Proteins captured by a cysteine-reactive pyridoxal probe P2 (10 µM) in living Enterococcus faecalis V583

Pyridoxal kinases make pyridoxal phosphate, and some of them form a hemithioacetal between a lid cysteine and the substrate aldehyde. This probe carries an electrophilic cysteine trap in place of the aldehyde, with its alkyne handle at a different ring position from probe P1. E. faecalis cells treated with the probe or with DMSO were lysed, clicked to biotin-azide and enriched on avidin.

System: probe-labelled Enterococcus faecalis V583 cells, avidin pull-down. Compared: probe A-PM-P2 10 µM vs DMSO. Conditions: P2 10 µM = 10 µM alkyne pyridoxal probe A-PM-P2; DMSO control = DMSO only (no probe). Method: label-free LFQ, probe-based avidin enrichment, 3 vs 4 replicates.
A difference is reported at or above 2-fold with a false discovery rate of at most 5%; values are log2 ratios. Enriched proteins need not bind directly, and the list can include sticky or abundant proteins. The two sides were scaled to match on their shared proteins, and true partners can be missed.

Of 676 proteins compared, 2 were enriched.

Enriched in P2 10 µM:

| gene name | description | log2 ratio | replicates agreeing | q |
| --- | --- | --- | --- | --- |
| EF_2701 | Acetyltransferase, GNAT family | +2.2 | 3/3 | 0.007 |
| lpdA | Dihydrolipoyl dehydrogenase | +1.4 | 3/3 | 0.0001 |

The values show enrichment over a no-probe pull-down. A GNAT-family acetyltransferase and dihydrolipoyl dehydrogenase pass the threshold, and the pyridoxal kinase is not among them at this dose.